Mus musculus Zc3h15 – Zinc finger CCCH domain-containing protein 15 (entries 1 to 164 of 328)

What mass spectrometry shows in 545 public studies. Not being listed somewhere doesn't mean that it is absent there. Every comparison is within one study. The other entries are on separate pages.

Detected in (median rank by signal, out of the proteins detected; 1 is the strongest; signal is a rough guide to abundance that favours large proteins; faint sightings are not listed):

  MH22a cells — no. 320 of 6300 (1 study)
  pancreatic cancer cells — no. 810 of 7100 (1 study)
  embryo head — no. 850 of 7400 (1 study)
  blood progenitor cells — no. 920 of 8300 (1 study)
  activated CD4+ T cells — no. 710 of 4600 (2 studies, 650 to 770)
  B16 cells — no. 820 of 5600 (1 study)
  posterior presomitic mesoderm — no. 950 of 7400 (1 study)
  anterior presomitic mesoderm — no. 980 of 7500 (1 study)
  head — no. 860 of 5800 (1 study)
  γδT17 cells — no. 890 of 6100 (1 study)
  T cells — no. 900 of 6100 (3 studies, 720 to 1400)
  somites — no. 1000 of 7500 (1 study)
  lymph node T cells — no. 1000 of 7000 (1 study)
  LLC cells — no. 910 of 5500 (1 study)
  blood myeloid cells — no. 990 of 6000 (1 study)
  liver sinusoidal endothelial cells — no. 1000 of 6500 (1 study)
  B16-F10 cells — no. 1100 of 7400 (1 study)
  lung fibroblasts — no. 1100 of 7100 (1 study)
  tenocytes — no. 1100 of 6200 (1 study)
  spinal cord neural stem cells — no. 980 of 5400 (1 study)
  neural stem cells — no. 860 of 4000 (3 studies, 600 to 1900)
  pancreatic cancer organoids — no. 1000 of 5100 (1 study)
  pluripotent stem cells — no. 1200 of 7000 (1 study)
  pancreas — no. 1200 of 7000 (3 studies, 1000 to 1800)
  neuroblastoma tumor — no. 1300 of 8200 (2 studies)
  Ba/F3 cells — no. 1000 of 4900 (3 studies, 800 to 1300)
  cortical projection neurons — no. 560 of 1400 (1 study)
  skin fibroblasts — no. 1100 of 5400 (1 study)
  ML-1 cells — no. 1300 of 7000 (1 study)
  spermatocytes — no. 1300 of 7000 (1 study)
  BV-2 cells — no. 1200 of 6100 (4 studies, 49 to 1500)
  spermatogonia — no. 1200 of 5900 (2 studies, 900 to 1500)
  naive CD8+ T cells — no. 1100 of 4700 (2 studies, 950 to 1200)
  iKras PDAC cells — no. 1100 of 5100 (1 study)
  KP-1 cells — no. 950 of 3600 (1 study)
  lung adenocarcinoma cells — no. 1200 of 5500 (1 study)
  KPK cells — no. 1000 of 3700 (1 study)
  Renca cells — no. 510 of 920 (1 study)
  diaphragm — no. 1300 of 6100 (1 study)
  CGR8 cells — no. 1300 of 6000 (1 study)
  E0771 cells — no. 1300 of 6000 (1 study)
  BMA3.1A7 cells — no. 1300 of 5500 (1 study)
  pancreatic epithelial cells — no. 1300 of 5400 (1 study)
  neural progenitor cells — no. 1200 of 4600 (2 studies, 1100 to 1300)
  cytotoxic T cells — no. 1400 of 6600 (5 studies, 1300 to 1900)
  CLU177 cells — no. 1100 of 4100 (1 study)
  Pfa1 cells — no. 1100 of 4100 (1 study)
  embryonic stem cells — no. 1300 of 4900 (26 studies, middle half 1100 to 1600)
  Th2 cells — no. 1500 of 7200 (2 studies, 1200 to 1900)
  embryonic cerebral cortex — no. 1400 of 6200 (2 studies, 1400 to 1500)
  preCFU-E bone marrow progenitors — no. 1200 of 4400 (1 study)
  CD8+ T cells — no. 1500 of 6500 (14 studies, middle half 1100 to 1800)
  neocortex — no. 1300 of 5100 (1 study)
  gastruloids — no. 1300 of 5000 (1 study)
  intestine — no. 1600 of 7600 (3 studies, 1600 to 2500)
  IMG microglial cells — no. 1700 of 7700 (2 studies, 1600 to 1700)
  Hoxb8 progenitor cells — no. 1300 of 4800 (1 study)
  Neuro-2a cells — no. 1600 of 6900 (3 studies, 1400 to 1800)
  podocytes — no. 1700 of 7400 (1 study)
  cortical astrocytes — no. 1600 of 6500 (1 study)
  thymus — no. 1700 of 7800 (3 studies, 1700 to 2200)
  activated B cells — no. 1700 of 7800 (2 studies, 1100 to 2400)
  activated splenocytes — no. 1400 of 5000 (1 study)
  preMegE bone marrow progenitors — no. 1300 of 4200 (1 study)
  lung tumor-derived cells — no. 850 of 1800 (1 study)
  fibroblasts — no. 1600 of 6400 (2 studies, 1300 to 2000)
  ileum — no. 1600 of 6100 (1 study)
  B cells — no. 1600 of 6000 (3 studies, 1100 to 1700)
  MPC3 cells — no. 1000 of 2500 (1 study)
  NSC-34 cells — no. 1600 of 6300 (1 study)
  RAW264.7 cells (Mus musculus with Streptococcus suis) — no. 1100 of 2800 (1 study)
  embryonic fibroblasts — no. 1500 of 5000 (25 studies, middle half 1100 to 1600)
  muscle satellite cells — no. 1100 of 2700 (1 study)
  spleen B cells — no. 1600 of 5900 (2 studies, 1400 to 1800)
  MutuDC cells — no. 1700 of 6400 (1 study)
  Th17 cells — no. 1500 of 4600 (2 studies, 1100 to 1900)
  colon epithelial cells — no. 1600 of 5800 (4 studies, 1000 to 3000)
  J774A.1 cells — no. 1700 of 5900 (1 study)
  lens — no. 1200 of 3100 (2 studies, 930 to 1500)
  Hoxb8-FL cells — no. 1100 of 2600 (1 study)
  distal colon — no. 1700 of 6000 (1 study)
  bone marrow pro/pre-B cells — no. 1400 of 4200 (1 study)
  N9 microglia — no. 1800 of 6300 (1 study)
  retinal progenitor cells — no. 1500 of 4700 (1 study)
  RAW264.7 cells — no. 1600 of 4900 (5 studies, 1100 to 1600)
  proximal colon — no. 1700 of 5900 (1 study)
  renal proximal tubule cells — no. 1000 of 2000 (1 study)
  hepatocytes — no. 1400 of 3900 (5 studies, 390 to 4600)
  CD4+ T cells — no. 1800 of 6600 (8 studies, middle half 1600 to 2500)
  sublingual gland — no. 1400 of 3900 (1 study)
  fetal liver HSPCs — no. 1400 of 3800 (1 study)
  immortalized bone marrow-derived macrophages — no. 1500 of 4400 (5 studies, 1100 to 2100)
  heart left ventricle — no. 1600 of 4600 (4 studies, 1300 to 2600)
  Pfa1 embryonic fibroblasts — no. 1000 of 1900 (1 study)
  induced regulatory T cells — no. 1400 of 3800 (1 study)
  cardiac outflow tract — no. 1800 of 6200 (1 study)
  primary myoblasts — no. 1700 of 5000 (2 studies, 1300 to 2100)
  NIH-3T3 cells — no. 1600 of 4900 (7 studies, 1100 to 2600)
  bone marrow inflammatory monocytes — no. 1900 of 6700 (1 study)
  submandibular gland — no. 1500 of 3900 (1 study)
  spinal cord stem cell cultures — no. 1700 of 4900 (1 study)
  femur — no. 1900 of 6200 (1 study)
  immortalized macrophages — no. 1700 of 4900 (1 study)
  gonadal white adipocytes — no. 2100 of 7600 (1 study)
  cancer-associated fibroblasts — no. 1800 of 5500 (1 study)
  pre-B cells — no. 1300 of 3000 (2 studies, 1000 to 1600)
  natural killer cells — no. 1600 of 4600 (2 studies, 1500 to 1700)
  colon epithelium (Mus musculus with Citrobacter rodentium) — no. 2000 of 6300 (1 study)
  lineage-negative bone marrow cells — no. 1600 of 4000 (1 study)
  primary hepatocytes — no. 1700 of 4900 (2 studies, 1000 to 2500)
  quadriceps muscle — no. 1400 of 3100 (3 studies, 1300 to 2600)
  pelvis — no. 1900 of 6100 (1 study)
  intestinal organoids — no. 1700 of 4600 (3 studies, 1500 to 1900)
  Paneth cells (Mus musculus with Salmonella enterica) — no. 1700 of 4600 (1 study)
  AML cells — no. 1900 of 5600 (1 study)
  LM3 cells — no. 1900 of 5800 (1 study)
  C2C12 myoblasts — no. 1000 of 1700 (1 study)
  granulosa cells — no. 1400 of 3200 (1 study)
  Hepa 1-6 cells — no. 2000 of 6100 (2 studies)
  tail tendon — no. 1200 of 2300 (1 study)
  spleen — no. 2100 of 7000 (10 studies, middle half 2000 to 2800)
  MEF cells — no. 1800 of 5100 (1 study)
  reticulocytes — no. 1100 of 2000 (1 study)
  inhibitory forebrain neurons — no. 1600 of 3800 (1 study)
  hepatoma cells — no. 2400 of 8600 (1 study)
  cortical neurons (Mus musculus with West Nile virus) — no. 1800 of 4800 (1 study)
  small cell lung cancer cells — no. 2000 of 5700 (1 study)
  pericytes — no. 1800 of 5000 (1 study)
  Paneth cells — no. 1800 of 4600 (1 study)
  forearm bone — no. 2100 of 6400 (1 study)
  bEnd.3 cells — no. 1900 of 5300 (2 studies, 1500 to 2300)
  pancreatic islets — no. 2200 of 7200 (4 studies, 650 to 2900)
  liver — no. 1900 of 5200 (71 studies, middle half 1300 to 2500)
  mammary tumor cells — no. 1400 of 2800 (2 studies, 1300 to 1500)
  hematopoietic progenitor cells — no. 2200 of 6600 (1 study)
  muscle stem cells — no. 2000 of 5900 (2 studies, 960 to 3100)
  CT26 cells — no. 1200 of 2100 (1 study)
  round spermatids — no. 2100 of 6100 (2 studies, 1900 to 2300)
  C2C12 cells — no. 2100 of 6100 (2 studies, 1600 to 2700)
  testis — no. 2400 of 7200 (5 studies, 1700 to 3100)
  3T3-L1 adipocytes — no. 1500 of 3000 (1 study)
  large intestine — no. 2400 of 7300 (1 study)
  mast cells — no. 2300 of 6600 (1 study)
  muscle — no. 1700 of 3500 (1 study)
  cultured microglia — no. 2400 of 7000 (1 study)
  naive CD4+ T cells — no. 1700 of 3500 (2 studies, 1600 to 1800)
  blood basophils — no. 1800 of 3700 (1 study)
  intestinal crypts — no. 1800 of 3800 (2 studies, 1500 to 2100)
  cortical neurons — no. 2200 of 5800 (6 studies, 1400 to 3100)
  marginal zone B cells — no. 2000 of 4900 (1 study)
  splenic marginal zone B cells — no. 2000 of 4900 (1 study)
  bone marrow-derived macrophages — no. 2300 of 6200 (7 studies, 1500 to 2900)
  NCU10K cells — no. 1800 of 3600 (1 study)
  embryo — no. 2200 of 5400 (2 studies, 990 to 3400)
  ovary — no. 2500 of 6900 (2 studies, 2400 to 2600)
  AML12 cells — no. 1900 of 4100 (3 studies, 1400 to 2100)
  C2C12 myotubes — no. 1800 of 3800 (3 studies, 1600 to 2400)
  activated T cells — no. 1400 of 2300 (1 study)
  paw skin — no. 2500 of 6900 (2 studies, 2500 to 2600)
  glomeruli — no. 3000 of 9700 (1 study)
  blastocyst — no. 2000 of 4300 (4 studies, 1200 to 2200)
  mIMCD-3 cells — no. 2200 of 5100 (2 studies)
  oocytes and preimplantation embryos — no. 1600 of 2600 (1 study)
  colon — no. 2400 of 6100 (6 studies, 1800 to 2800)